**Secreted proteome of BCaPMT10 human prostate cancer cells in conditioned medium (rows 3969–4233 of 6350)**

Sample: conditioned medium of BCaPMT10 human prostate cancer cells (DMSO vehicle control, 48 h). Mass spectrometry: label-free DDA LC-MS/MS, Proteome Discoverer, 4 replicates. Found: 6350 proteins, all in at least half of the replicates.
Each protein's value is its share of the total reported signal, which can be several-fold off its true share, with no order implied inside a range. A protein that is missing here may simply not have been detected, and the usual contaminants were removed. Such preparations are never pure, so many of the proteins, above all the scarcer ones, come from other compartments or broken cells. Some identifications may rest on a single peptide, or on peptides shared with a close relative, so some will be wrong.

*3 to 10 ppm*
symbol	protein	known_location
A4GALT	Lactosylceramide 4-alpha-galactosyltransferase	Golgi
AAR2	Protein AAR2 homolog	
AARS2	Alanine--tRNA ligase, mitochondrial	mitochondrion
ABCA12	Glucosylceramide transporter ABCA12	cytoplasmic vesicle and secretory vesicle membrane
ABCB7	Iron-sulfur clusters transporter ABCB7, mitochondrial	mitochondrion
ABCF3	ATP-binding cassette sub-family F member 3	
ACTN2	Alpha-actinin-2	cytoplasm and myofibril
ADCY7	Adenylate cyclase type 7	membrane
ADGRG1	Adhesion G-protein coupled receptor G1	cell membrane and secreted
ADPRS	ADP-ribosylhydrolase ARH3	nucleus and cytoplasm
AGFG1	Arf-GAP domain and FG repeat-containing protein 1	nucleus and cytoplasmic vesicle
AKR1E2	1,5-anhydro-D-fructose reductase	cytoplasm
ALG11	GDP-Man:Man(3)GlcNAc(2)-PP-Dol alpha-1,2-mannosyltransferase	endoplasmic reticulum
ANKRD24	Ankyrin repeat domain-containing protein 24	cell membrane and cell projection
AQR	RNA helicase aquarius	nucleus and nucleoplasm
ATAD3B	ATPase family AAA domain-containing protein 3B	mitochondrion
ATG5	Autophagy protein 5	cytoplasm and preautophagosomal structure membrane
ATP5MC1	ATP synthase F(0) complex subunit C1, mitochondrial	mitochondrion
ATP5MJ	ATP synthase F(0) complex subunit j, mitochondrial	mitochondrion
ATP6V0A1	V-type proton ATPase 116 kDa subunit a 1	cytoplasmic vesicle and clathrin-coated vesicle membrane
AXIN1	Axin-1	cytoplasm and nucleus
B3GALT4	Beta-1,3-galactosyltransferase 4	Golgi
B4GALT5	Beta-1,4-galactosyltransferase 5	Golgi
BCKDHA	2-oxoisovalerate dehydrogenase subunit alpha, mitochondrial	mitochondrion
BID	BH3-interacting domain death agonist	cytoplasm and mitochondrion
BIN2	Bridging integrator 2	cytoplasm and cell projection
BLMH	Bleomycin hydrolase	cytoplasm and cytoplasmic granule
BSN	Protein bassoon	cytoplasm and presynaptic active zone
C19orf53	Leydig cell tumor 10 kDa protein homolog	
CASP4	Caspase-4	cytoplasm and cytosol
CASP5	Caspase-5	
CCDC43	Coiled-coil domain-containing protein 43	
CEP164	Centrosomal protein of 164 kDa	cytoplasm and cytoskeleton
CEP170	Centrosomal protein of 170 kDa	cytoplasm and cytoskeleton
CETN1	Centrin-1	cytoplasm and cytoskeleton
CFAP263	Cilia- and flagella-associated protein 263	cytoplasm and cytoskeleton
CFAP46	Cilia- and flagella-associated protein 46	cytoplasm and cytoskeleton
CHCHD4	Mitochondrial intermembrane space import and assembly protein 40	mitochondrion
CIAO1	Probable cytosolic iron-sulfur protein assembly protein CIAO1	cytoplasm
CIP2A	Protein CIP2A	cytoplasm and chromosome
CLN5	Bis(monoacylglycero)phosphate synthase CLN5	lysosome and membrane
COG3	Conserved oligomeric Golgi complex subunit 3	Golgi
COL1A2	Collagen alpha-2(I) chain	secreted and extracellular space
COX20	Cytochrome c oxidase assembly protein COX20, mitochondrial	mitochondrion
CPD	Carboxypeptidase D	cell membrane
CRNKL1	Crooked neck-like protein 1	nucleus
CTBP1	C-terminal-binding protein 1	cytoplasm and nucleus
CTDSPL2	CTD small phosphatase-like protein 2	
CTNNA3	Catenin alpha-3	cytoplasm and cytoskeleton
CTSL3P	Putative inactive cathepsin L-like protein CTSL3P	
CXCL8	Interleukin-8	secreted
CXCR2	C-X-C chemokine receptor type 2	cell membrane
CYP2D6	Cytochrome P450 2D6	endoplasmic reticulum and microsome membrane
CYP2S1	Cytochrome P450 2S1	endoplasmic reticulum and microsome membrane
DBH	Dopamine beta-hydroxylase	cytoplasmic vesicle and secretory vesicle lumen
DDB2	DNA damage-binding protein 2	nucleus and chromosome
DERPC	Decreased expression in renal and prostate cancer protein	nucleus
DGKD	Diacylglycerol kinase delta	membrane and clathrin-coated pit
DIRC1	Disrupted in renal carcinoma protein 1	
DNM2	Dynamin-2	cytoplasm and cytoskeleton
DPP7	Dipeptidyl peptidase 2	lysosome and cytoplasmic vesicle
DTNBP1	Dysbindin	cytoplasm and cytoplasmic vesicle membrane
DYNC1I1	Cytoplasmic dynein 1 intermediate chain 1	cytoplasm and chromosome
EDAR	Tumor necrosis factor receptor superfamily member EDAR	membrane
EDC3	Enhancer of mRNA-decapping protein 3	cytoplasm and p-body
EIF4EBP1	Eukaryotic translation initiation factor 4E-binding protein 1	cytoplasm and nucleus
ESYT2	Extended synaptotagmin-2	cell membrane and endoplasmic reticulum
EXOC3	Exocyst complex component 3	cytoplasm and perinuclear region
EXOG	Nuclease EXOG, mitochondrial	mitochondrion
EXOSC7	Exosome complex component RRP42	nucleus and nucleolus
EXPH5	Exophilin-5	
FAM184B	Protein FAM184B	
FAM90A2P	Putative protein FAM90A2P	
FAR1	Fatty acyl-CoA reductase 1	peroxisome
FASTKD5	FAST kinase domain-containing protein 5, mitochondrial	mitochondrion
FBXL18	F-box/LRR-repeat protein 18	
FNTB	Protein farnesyltransferase subunit beta	
GALNT5	Polypeptide N-acetylgalactosaminyltransferase 5	Golgi
GCLC	Glutamate--cysteine ligase catalytic subunit	
GCNT1	Beta-1,3-galactosyl-O-glycosyl-glycoprotein beta-1,6-N-acetylglucosaminyltransferase	Golgi
GHITM	Growth hormone-inducible transmembrane protein	mitochondrion
GID8	Glucose-induced degradation protein 8 homolog	cytoplasm and nucleus
GMDS	GDP-mannose 4,6 dehydratase	
GOLGA6L4	Golgin subfamily A member 6-like protein 4	
GPR158	Metabotropic glycine receptor	cell membrane and postsynaptic cell membrane
GPRIN1	G protein-regulated inducer of neurite outgrowth 1	cell membrane and cell projection
GREB1L	GREB1-like protein	membrane
GSK3A	Glycogen synthase kinase-3 alpha	
GTPBP10	GTP-binding protein 10	nucleus and nucleolus
GVINP1	Interferon-induced very large GTPase 1	cytoplasm and cytosol
HAX1	HCLS1-associated protein X-1	mitochondrion and endoplasmic reticulum
HBS1L	HBS1-like protein	cytoplasm
HEATR3	HEAT repeat-containing protein 3	
HEBP2	Heme-binding protein 2	cytoplasm and mitochondrion
HGH1	Protein HGH1 homolog	
HMGN4	High mobility group nucleosome-binding domain-containing protein 4	nucleus
HNRNPLL	Heterogeneous nuclear ribonucleoprotein L-like	
HTATIP2	Protein HTATIP2	cytoplasm
IFIT5	Interferon-induced protein with tetratricopeptide repeats 5	cell projection and ruffle membrane
IGFBP2	Insulin-like growth factor-binding protein 2	secreted
INHA	Inhibin alpha chain	secreted
INTS7	Integrator complex subunit 7	nucleus and chromosome
IQCB1	IQ calmodulin-binding motif-containing protein 1	cytoplasm and cytoskeleton
ITPRID2	Protein ITPRID2	cytoplasm
JPH3	Junctophilin-3	cell membrane and endoplasmic reticulum
KCMF1	E3 ubiquitin-protein ligase KCMF1	cytoplasm and late endosome
KCNV2	Potassium voltage-gated channel subfamily V member 2	cell membrane
KIF19	Kinesin-like protein KIF19	cytoplasm and cytoskeleton
KIF3C	Kinesin-like protein KIF3C	cytoplasm and cytoskeleton
KLHL35	Kelch-like protein 35	
LCN2	Neutrophil gelatinase-associated lipocalin	secreted and cytoplasmic granule lumen
LFNG	Beta-1,3-N-acetylglucosaminyltransferase lunatic fringe	Golgi
LHPP	Phospholysine phosphohistidine inorganic pyrophosphate phosphatase	cytoplasm and nucleus
LIG3	DNA ligase 3	mitochondrion and nucleus
LIMS1	LIM and senescent cell antigen-like-containing domain protein 1	cell junction and focal adhesion
LLGL2	LLGL scribble cell polarity complex component 2	cytoplasm
LRRIQ1	Leucine-rich repeat- and IQ domain-containing protein 1	
LSG1	Large subunit GTPase 1 homolog	cytoplasm and endoplasmic reticulum
LYPLAL1	Lysophospholipase-like protein 1	cytoplasm and cytosol
MAGEA9	Melanoma-associated antigen 9	
MAN1B1	Endoplasmic reticulum mannosyl-oligosaccharide 1,2-alpha-mannosidase	endoplasmic reticulum
MANSC1	MANSC domain-containing protein 1	membrane
MAP2K3	Dual specificity mitogen-activated protein kinase kinase 3	
MAP7D2	MAP7 domain-containing protein 2	cytoplasm and cytoskeleton
MAPK8	Mitogen-activated protein kinase 8	cytoplasm and nucleus
MATN2	Matrilin-2	secreted
MAVS	Mitochondrial antiviral-signaling protein	mitochondrion and peroxisome
MBTD1	MBT domain-containing protein 1	nucleus and chromosome
MCUR1	Mitochondrial calcium uniporter regulator 1	mitochondrion
MED23	Mediator of RNA polymerase II transcription subunit 23	nucleus
MELTF	Melanotransferrin	cell membrane
MGAM2	Probable maltase-glucoamylase 2	membrane
MMGT1	ER membrane protein complex subunit 5	endoplasmic reticulum and Golgi
MNT	Max-binding protein MNT	nucleus
MPRIP	Myosin phosphatase Rho-interacting protein	cytoplasm and cytoskeleton
MRPL17	Large ribosomal subunit protein bL17m	mitochondrion
MRPL41	Large ribosomal subunit protein mL41	mitochondrion
MRPS10	Small ribosomal subunit protein uS10m	mitochondrion
MSI2	RNA-binding protein Musashi homolog 2	cytoplasm
MTMR6	Phosphatidylinositol-3,5-bisphosphate 3-phosphatase MTMR6	cytoplasm and endoplasmic reticulum
MTX1	Metaxin-1	membrane and mitochondrion
MTX3	Metaxin-3	mitochondrion
MUC16	Mucin-16	cell membrane and secreted
MYO15A	Unconventional myosin-XV	cell projection and stereocilium
NAGLU	Alpha-N-acetylglucosaminidase	lysosome
NAPG	Gamma-soluble NSF attachment protein	membrane and Golgi
NARS2	Asparaginyl-tRNA synthetase	mitochondrion
NBEA	Neurobeachin	cytoplasm and membrane
NCBP2L	Nuclear cap-binding protein subunit 2-like	
NDUFAF3	NADH dehydrogenase [ubiquinone] 1 alpha subcomplex assembly factor 3	nucleus and mitochondrion
NEK1	Serine/threonine-protein kinase Nek1	nucleus and cytoplasm
NGFR	Tumor necrosis factor receptor superfamily member 16	cell membrane and cytoplasm
NIF3L1	NIF3-like protein 1	cytoplasm and nucleus
NLRC5	Protein NLRC5	cytoplasm
NOD1	Nucleotide-binding oligomerization domain-containing protein 1	cell membrane and apical cell membrane
NOS1	Nitric oxide synthase 1	cell membrane and sarcolemma
NOS1AP	Carboxyl-terminal PDZ ligand of neuronal nitric oxide synthase protein	cell projection and filopodium
NOS2	Nitric oxide synthase, inducible	cytoplasm and cytosol
NSUN7	Putative methyltransferase NSUN7	
NUDT2	Bis(5'-nucleosyl)-tetraphosphatase [asymmetrical]	
NUP58	Nucleoporin p58/p45	nucleus and nuclear pore complex
NUP62	Nuclear pore glycoprotein p62	nucleus and nuclear pore complex
OSBPL10	Oxysterol-binding protein-related protein 10	cytoplasm and cytoskeleton
OTUD6A	OTU domain-containing protein 6A	
OTUD6B	Deubiquitinase OTUD6B	
PAPOLA	Poly(A) polymerase alpha	cytoplasm and nucleus
PAWR	PRKC apoptosis WT1 regulator protein	cytoplasm and nucleus
PBXIP1	Pre-B-cell leukemia transcription factor-interacting protein 1	cytoplasm and cytoskeleton
PCBP3	Poly(rC)-binding protein 3	cytoplasm
PDGFD	Platelet-derived growth factor D	secreted
PGM5	Phosphoglucomutase-like protein 5	cell junction and adherens junction
PHACTR3	Phosphatase and actin regulator 3	nucleus
PI4K2A	Phosphatidylinositol 4-kinase type 2-alpha	Golgi and membrane raft
PI4KA	Phosphatidylinositol 4-kinase alpha	cytoplasm and cell membrane
PIEZO1	Piezo-type mechanosensitive ion channel component 1	endoplasmic reticulum and cell membrane
PKLR	Pyruvate kinase PKLR	
PLA2G4A	Cytosolic phospholipase A2	cytoplasm and Golgi
PLXNA2	Plexin-A2	cell membrane
PPFIA2	Liprin-alpha-2	cytoplasm and cell surface
PPP2R1B	Serine/threonine-protein phosphatase 2A 65 kDa regulatory subunit A beta isoform	
PRKCA	Protein kinase C alpha type	cytoplasm and cell membrane
PRP4K	Serine/threonine-protein kinase PRP4 homolog	nucleus and chromosome
PRPF31	U4/U6 small nuclear ribonucleoprotein Prp31	nucleus and cajal body
PRPH	Peripherin	cytoplasm and cytoskeleton
PSEN1	Presenilin-1	endoplasmic reticulum and Golgi
PSMG3	Proteasome assembly chaperone 3	
PTPRE	Receptor-type tyrosine-protein phosphatase epsilon	cell membrane and cytoplasm
PYM1	Partner of Y14 and mago	cytoplasm and nucleus
QRICH1	Transcriptional regulator QRICH1	nucleus and cytoplasm
RAD23A	UV excision repair protein RAD23 homolog A	nucleus
RALGDS	Ral guanine nucleotide dissociation stimulator	cytoplasm and nucleus
RDH10	Retinol dehydrogenase 10	microsome membrane and endoplasmic reticulum
RER1	Protein RER1	Golgi
RETREG1	Reticulophagy regulator 1	Golgi and endoplasmic reticulum
RFX2	DNA-binding protein RFX2	nucleus and cytoplasm
RLF	Zinc finger protein Rlf	nucleus
ROMO1	Reactive oxygen species modulator 1	mitochondrion
RPL22L1	Ribosomal protein eL22-like	
RPS6KA4	Ribosomal protein S6 kinase alpha-4	nucleus
RPS6KA5	Ribosomal protein S6 kinase alpha-5	nucleus and cytoplasm
RRAS	Ras-related protein R-Ras	cell membrane
RRP7A	Ribosomal RNA-processing protein 7 homolog A	nucleus and nucleolus
RTCA	RNA 3'-terminal phosphate cyclase	nucleus and nucleoplasm
RTTN	Rotatin	cytoplasm and cytoskeleton
SAAL1	Protein SAAL1	nucleus
SCRN3	Secernin-3	
SECTM1	Secreted and transmembrane protein 1	cell membrane and secreted
SEL1L3	Protein sel-1 homolog 3	membrane
SERF2	Small EDRK-rich factor 2	
SFXN3	Sideroflexin-3	mitochondrion
SHPK	Sedoheptulokinase	cytoplasm
SIN3A	Paired amphipathic helix protein Sin3a	nucleus and nucleolus
SLC25A17	Peroxisomal membrane protein PMP34	cytoplasm and peroxisome
SLC38A1	Sodium-coupled neutral amino acid symporter 1	cell membrane
SLC4A1	Band 3 anion transport protein	cell membrane and basolateral cell membrane
SLC9A6	Sodium/hydrogen exchanger 6	endosome membrane and recycling endosome membrane
SLMAP	Sarcolemmal membrane-associated protein	cell membrane and sarcolemma
SPDEF	SAM pointed domain-containing Ets transcription factor	nucleus
SPOUT1	28S rRNA (uridine-N(3))-methyltransferase	cytoplasm and cytoskeleton
STRN	Striatin	cytoplasm and membrane
STRN3	Striatin-3	cytoplasm and membrane
SUCO	SUN domain-containing ossification factor	rough endoplasmic reticulum membrane
SYAP1	Synapse-associated protein 1	cytoplasm and perinuclear region
TACC1	Transforming acidic coiled-coil-containing protein 1	cytoplasm and nucleus
TARBP1	tRNA (guanosine(18)-2'-O)-methyltransferase TARBP1	
TBC1D32	Protein broad-minded	cytoplasm and cell projection
TELO2	Telomere length regulation protein TEL2 homolog	cytoplasm and membrane
THAP5	THAP domain-containing protein 5	nucleus
TIGAR	Fructose-2,6-bisphosphatase TIGAR	cytoplasm and nucleus
TIMM21	Mitochondrial import inner membrane translocase subunit Tim21	mitochondrion
TKFC	Triokinase/FMN cyclase	
TM9SF1	Transmembrane 9 superfamily member 1	lysosome and cytoplasmic vesicle
TMEM201	Transmembrane protein 201	nucleus and cytoplasm
TMEM64	Transmembrane protein 64	membrane and endoplasmic reticulum
TNFAIP2	Tumor necrosis factor alpha-induced protein 2	
TNFRSF11B	Tumor necrosis factor receptor superfamily member 11B	secreted
TNK2	Activated CDC42 kinase 1	cell membrane and nucleus
TNS4	Tensin-4	cell junction and focal adhesion
TOX3	TOX high mobility group box family member 3	nucleus
TRBV6-8	T cell receptor beta variable 6-8	cell membrane
TRIM5	Tripartite motif-containing protein 5	cytoplasm and nucleus
TRIM56	E3 ubiquitin-protein ligase TRIM56	cytoplasm
TRMT5	tRNA (guanine(37)-N(1))-methyltransferase	mitochondrion and nucleus
TSNAX	Translin-associated protein X	cytoplasm and perinuclear region
TTBK1	Tau-tubulin kinase 1	cytoplasm
TTC1	Tetratricopeptide repeat protein 1	
TUT4	Terminal uridylyltransferase 4	nucleus and cytoplasm
TYRO3	Tyrosine-protein kinase receptor TYRO3	cell membrane
UBE2D2	Ubiquitin-conjugating enzyme E2 D2	
UBR7	Putative E3 ubiquitin-protein ligase UBR7	
UBXN7	UBX domain-containing protein 7	nucleus
UPF3B	Regulator of nonsense transcripts 3B	nucleus and cytoplasm
UQCC1	Ubiquinol-cytochrome c reductase complex assembly factor 1	mitochondrion and cytoplasmic vesicle
VAC14	Protein VAC14 homolog	endosome membrane and microsome membrane
VASN	Vasorin	membrane and secreted
WASF2	Actin-binding protein WASF2	cytoplasm and cytoskeleton
XAB2	Pre-mRNA-splicing factor SYF1	nucleus
ZC3H12B	Probable ribonuclease ZC3H12B	
ZCRB1	Zinc finger CCHC-type and RNA-binding motif-containing protein 1	nucleus and nucleoplasm
ZFHX3	Zinc finger homeobox protein 3	nucleus and cytoplasm
ZNF106	Zinc finger protein 106	nucleus and nucleolus
ZNF233	Zinc finger protein 233	nucleus
ZNF248	Zinc finger protein 248	nucleus
ZNF587	Zinc finger protein 587	nucleus
ZNF626	Zinc finger protein 626	nucleus